**Mup8 (Major urinary protein 5) in Mus musculus [A2AKN8]**

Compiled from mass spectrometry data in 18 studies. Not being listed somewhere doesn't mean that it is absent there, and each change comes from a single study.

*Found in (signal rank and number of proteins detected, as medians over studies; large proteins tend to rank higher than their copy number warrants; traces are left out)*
gonadal white adipose tissue  no. 140 of 1000 (1 study)
feces (microbial community with Mus musculus)  no. 240 of 750 (1 study)
kidney tubules  no. 1700 of 6100 (2 studies, 1500 to 1900)
quadriceps muscle  no. 1400 of 4000 (1 study)
sperm  no. 2200 of 4200 (1 study)
hippocampus  no. 5800 of 8400 (1 study)

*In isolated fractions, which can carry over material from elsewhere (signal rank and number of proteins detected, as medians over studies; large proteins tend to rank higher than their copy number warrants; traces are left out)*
blood serum, VLDL  no. 31 of 960 (1 study)
blood serum, LDL  no. 42 of 400 (1 study)
blood serum, HDL  no. 80 of 610 (1 study)
blood serum, depleted of abundant proteins  no. 170 of 570 (1 study)
liver, nucleus  no. 460 of 2800 (1 study)
liver, post-nuclear supernatant  no. 640 of 3800 (1 study)
liver, mitochondria  no. 430 of 1600 (1 study)

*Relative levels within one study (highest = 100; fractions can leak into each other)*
liver 100, kidney 14, brain 6
liver 100, brain 17, kidney 15

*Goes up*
AEP knockout vs wild type — kidney lysosomal fractions of mice — 19× (n=3)

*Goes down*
high-fat diet vs regular chow diet, 6 months — liver of Ldlr-deficient mice — 23× (n=6)
old (19-21 months) vs young adult (3-4 months) — liver of mice — 8.2× (n=5)
5% protein vs 20% protein diet, both high-carbohydrate, wild type — white adipose tissue of mice — 2.1× (n=4)

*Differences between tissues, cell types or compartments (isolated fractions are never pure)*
lobule layer 8 vs lobule layer 1 — hepatocytes sorted by CD73 and E-cadherin from mouse liver — 5.2× lower (n=5)
liver vs brain — Mus musculus — 16× higher (n=2)
liver vs brain — Mus musculus — 6× higher (n=2)